== Ubiquitinated proteins labelled by wild-type versus catalytically dead BirA-TRIM2 in carfilzomib-treated human HEK293T cells ==

TRIM2 is a RING-type E3 ubiquitin ligase. HEK293T cells co-expressed biotin-acceptor-tagged ubiquitin with a BirA fusion of either wild-type TRIM2 or the C60S mutant. The C60S mutation disrupts zinc coordination in the RING domain and abolishes catalytic activity. Cells were treated with the proteasome inhibitor carfilzomib before harvest, and biotinylated proteins were captured with streptavidin, so proteins higher with the wild type point to ubiquitination that depends on TRIM2 activity.

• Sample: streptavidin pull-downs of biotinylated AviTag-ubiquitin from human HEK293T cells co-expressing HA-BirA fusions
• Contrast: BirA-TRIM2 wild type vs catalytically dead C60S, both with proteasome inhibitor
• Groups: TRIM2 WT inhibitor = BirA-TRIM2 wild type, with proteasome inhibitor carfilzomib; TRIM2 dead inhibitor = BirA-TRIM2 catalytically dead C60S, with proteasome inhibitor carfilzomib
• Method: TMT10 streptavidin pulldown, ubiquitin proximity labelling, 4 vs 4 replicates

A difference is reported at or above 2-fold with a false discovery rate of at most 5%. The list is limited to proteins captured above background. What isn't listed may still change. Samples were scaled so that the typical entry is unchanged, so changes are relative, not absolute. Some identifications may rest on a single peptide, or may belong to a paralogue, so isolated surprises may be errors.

Of 5879 proteins tested, 10 were higher and none lower in “TRIM2 WT inhibitor” than in “TRIM2 dead inhibitor”.

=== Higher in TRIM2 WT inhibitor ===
Symbol	Protein id	Description	Fold	q
PPP1R12A	O14974	Protein phosphatase 1 regulatory subunit 12A	6.5x	0.003
TNFRSF10D	Q9UBN6	Tumor necrosis factor receptor superfamily member 10D	2.4x	0.04
SIAH1	H3BU09	E3 ubiquitin-protein ligase SIAH1	2.4x	0.04
IKBKG	A0A087WUW6	NF-kappa-B essential modulator	2.3x	0.03
RNF19B	Q6ZMZ0	E3 ubiquitin-protein ligase RNF19B	2.3x	0.03
RABEP2	Q9H5N1	Rab GTPase-binding effector protein 2	2.3x	0.03
ITM2B	Q9Y287	Integral membrane protein 2B	2.3x	0.008
YARS1	P54577	Tyrosine--tRNA ligase, cytoplasmic	2.2x	0.04
MINDY3	Q9H8M7	Ubiquitin carboxyl-terminal hydrolase MINDY-3	2.1x	0.04
ITM2C	B8ZZM6	Integral membrane protein 2C	2x	0.02

The list includes other ubiquitin-pathway proteins, namely the E3 ligases SIAH1 and RNF19B, the deubiquitinase MINDY3 and NEMO (IKBKG). It also includes the membrane proteins ITM2B and ITM2C. The inactive mutant accumulates in cells because it does not drive its own degradation, which can make bait-associated signal uneven between the two constructs.